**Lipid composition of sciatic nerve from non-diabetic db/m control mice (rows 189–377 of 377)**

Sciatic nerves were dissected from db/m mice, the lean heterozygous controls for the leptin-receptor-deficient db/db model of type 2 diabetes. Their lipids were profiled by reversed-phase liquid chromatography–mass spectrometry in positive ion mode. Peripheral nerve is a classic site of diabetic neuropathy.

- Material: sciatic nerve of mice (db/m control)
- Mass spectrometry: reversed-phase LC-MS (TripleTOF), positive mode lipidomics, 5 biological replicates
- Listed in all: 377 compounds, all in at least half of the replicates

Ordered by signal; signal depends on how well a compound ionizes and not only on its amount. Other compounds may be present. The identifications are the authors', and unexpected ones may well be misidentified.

- PE P-40:1
- LPC 16:1
- DG 38:6
- TG 51:6
- PE P-33:1
- DG 34:3
- TG 58:9
- LPE 22:6
- PS 38:5
- PC 34:4
- LPC 23:0
- PE 34:3
- TG 58:5
- PC 42:4
- SM 33:1
- PC 35:0
- TG 59:3
- PS 44:10
- DG 44:12
- PE 38:1
- PE 40:4
- TG 56:10
- PE P-36:5
- PC 46:1
- PC 44:5
- PC 32:3
- TG 53:0
- DG 40:1
- PC 37:2
- TG 58:8
- LPC 22:6
- TG 58:10
- LPC 20:4
- PC 38:6
- TG 58:1
- LPE 18:2
- DG 40:4
- LPE 20:4
- TG 55:5
- PE 42:7
- PE P-42:4
- TG 53:7
- PC 36:6
- DG 40:6
- SM 39:2
- CE 20:5
- PC 34:3
- TG 54:9
- DG 42:2
- TG 58:11
- PC 34:5
- PE P-42:5
- PC 37:6
- PC 35:4
- DG 38:2
- PE 42:8
- TG 58:7
- LPC 25:0
- PC 36:1
- DG 32:0
- PE P-32:0
- TG 55:7
- PS 42:7
- LPC 17:1
- LPC 22:1
- TG 55:8
- CE 20:4
- DG 38:5
- PE 42:3
- SM 39:0
- PC 42:6
- PC 42:8
- PC 35:5
- PC 42:5
- LPC 19:0
- SM 37:2
- PC 42:7
- TG 58:6
- LPE 16:1
- PS 36:3
- DG 38:1
- TG 60:12
- PE 39:6
- TG 49:0
- LPC 26:1
- LPC 14:0
- PE 32:2
- PS 38:6
- PC 37:0
- LPC 20:1
- PC 36:5
- PC 33:3
- DG 34:0
- CE 20:3
- PC 30:1
- PE 34:4
- SM 43:0
- PC P-36:4
- LPE 24:0
- LPE 22:5
- TG 60:13
- DG 40:7
- TG 58:12
- LPE 22:1
- LPE 20:1
- SM 32:0
- DG 36:5
- PC 39:4
- DG 36:0
- TG 56:11
- PE 37:4
- TG 60:11
- PS 36:4
- LPE 22:0
- TG 57:9
- LPC 21:0
- LPE 20:0
- SM 35:2
- PC 42:11
- PC 44:6
- PC P-42:2
- DG 42:10
- SM 32:2
- PC 34:2
- TG 57:6
- DG 38:7
- SM 35:1
- DG 30:0
- DG 35:2
- TG 57:7
- LPC 20:2
- PC 40:9
- LPE 24:1
- LPC 15:0
- SM 44:0
- PC 40:8
- PE 21:4
- DG 42:3
- LPC 22:5
- MG 18:2
- CE 22:5
- DG 35:1
- LPC 20:5
- DG 22:0
- TG 60:9
- TG 60:10
- PE 21:3
- DG 44:2
- MG 20:2
- PE 32:0
- DG 40:8
- MG 18:1
- DG 37:1
- CE 22:4
- PC 38:9
- TG 62:14
- TG 62:13
- PE 37:6
- PC 36:3
- MG 18:0
- PC 17:0
- DG 35:3
- LPE 17:1
- CE 18:2
- PC 38:8
- MG 16:0
- PC 39:6
- TG 60:8
- CE 16:0
- LPC P-20:0
- PE 19:2
- LPC 18:3
- TG 62:15
- TG 60:14
- DG 42:6
- LPE 20:5
- PS 44:11
- SM 31:1
- CE 22:6
- PC P-44:4
- DG 42:9
- PS 34:2
- SM 33:2
- CE 16:1
- CE 18:1
- PC 19:0
- PC 28:3
- CE 18:3
- CE 18:0